proS (Proline--tRNA ligase), Pseudomonas aeruginosa [Q9I502]

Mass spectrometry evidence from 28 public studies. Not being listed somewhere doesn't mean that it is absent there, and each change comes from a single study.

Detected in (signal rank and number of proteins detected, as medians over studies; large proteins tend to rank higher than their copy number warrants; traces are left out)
• cultured cells (Pseudomonas aeruginosa with Pseudomonas phage WCHPA-P1): no. 45 of 3400 (1 study)
• cultured cells (Pseudomonas aeruginosa with Pseudomonas phage phiKZ): no. 160 of 3000 (2 studies, 140 to 180)
• intracellular in epithelial cells (Pseudomonas aeruginosa with Homo sapiens): no. 270 of 4200 (1 study)
• cultured cells: no. 210 of 2500 (22 studies, middle half 160 to 280)
• pellicle biofilm: no. 900 of 1800 (1 study)

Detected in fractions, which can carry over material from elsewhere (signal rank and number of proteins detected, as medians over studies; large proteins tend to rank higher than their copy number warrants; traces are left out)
• cultured cells, cell surface: no. 110 of 930 (1 study)
• cultured cells, soluble fraction: no. 210 of 2200 (1 study)
• cultured cells, membranes: no. 540 of 3600 (1 study)
• cultured cells, extracellular vesicles: no. 530 of 1800 (1 study)

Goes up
• nutrient-replete growth vs 48 h nitrogen starvation [Pseudomonas aeruginosa UCBPP-PA14 cells in MOPS minimal medium]: 1.9x (n=4)

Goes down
• carbenicillin (4 h) vs untreated 4 h control [Pseudomonas aeruginosa clinical isolate LESB58 grown in cation-adjusted Mueller-Hinton broth]: 1.6x (n=4)